== CNP 2',3'-cyclic-nucleotide 3'-phosphodiesterase, Sus scrofa ==

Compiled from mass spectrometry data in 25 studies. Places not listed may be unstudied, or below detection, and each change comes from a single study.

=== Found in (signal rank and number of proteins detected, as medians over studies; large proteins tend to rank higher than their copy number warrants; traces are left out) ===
caudate nucleus: rank 7 of 5100 (1 study)
cerebral cortex: rank 32 of 4600 (1 study)
cerebral cortex: rank 4 of 44 (1 study)
oocytes: rank 120 of 1700 (1 study)
pituitary gland: rank 630 of 6400 (1 study)
peripheral blood mononuclear cells: rank 550 of 2800 (1 study)
anterior pituitary cells: rank 1200 of 6400 (1 study)
small intestine submucosa: rank 540 of 1300 (1 study)
cecum: rank 990 of 3500 (1 study)
endometrium: rank 1200 of 5100 (1 study)
right atrium: rank 1300 of 5200 (1 study)
stomach fundus: rank 900 of 2400 (1 study)
lung: rank 1500 of 6100 (1 study)
proximal colon: rank 1100 of 3500 (1 study)
left atrium: rank 1400 of 5200 (1 study)
lung: rank 1400 of 4600 (1 study)
right ventricle: rank 1400 of 5000 (1 study)
granulosa cells: rank 1400 of 4300 (1 study)
breast: rank 1000 of 2200 (1 study)
left ventricle: rank 1600 of 5000 (1 study)
jejunum (Sus scrofa domesticus with Porcine epidemic diarrhea virus): rank 790 of 1300 (1 study)
jejunum: rank 850 of 1300 (1 study)
lung lower lobe: rank 1400 of 3200 (1 study)
pancreatic ductal organoids: rank 2200 of 8300 (1 study)
distal colon: rank 1400 of 3200 (1 study)
liver: rank 2000 of 5600 (1 study)
lung upper lobe: rank 1500 of 2900 (1 study)
longissimus dorsi muscle: rank 2000 of 5100 (1 study)
kidney: rank 1700 of 3300 (1 study)
pancreas: rank 2400 of 6500 (2 studies, 2200 to 2700)
duodenum: rank 1800 of 3500 (1 study)
jejunum: rank 2000 of 3500 (1 study)
ileum: rank 2100 of 3300 (1 study)
heart left ventricle: rank 2500 of 3500 (1 study)

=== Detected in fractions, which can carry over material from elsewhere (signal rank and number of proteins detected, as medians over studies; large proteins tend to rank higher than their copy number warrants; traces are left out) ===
gastric parietal cells, tubulovesicles: rank 160 of 2400 (1 study)
gastric parietal cells, stimulation-associated vesicles: rank 320 of 2400 (1 study)
seminal plasma, extracellular vesicles: rank 330 of 1800 (1 study)

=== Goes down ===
6 months vs 0 months old, large-body Lijiang pigs — longissimus dorsi muscle of large-body Lijiang pigs — 1.5x (n=3)
6 months vs 0 months old, small-body Lijiang pigs — longissimus dorsi muscle of small-body Lijiang pigs — 1.5x (n=3)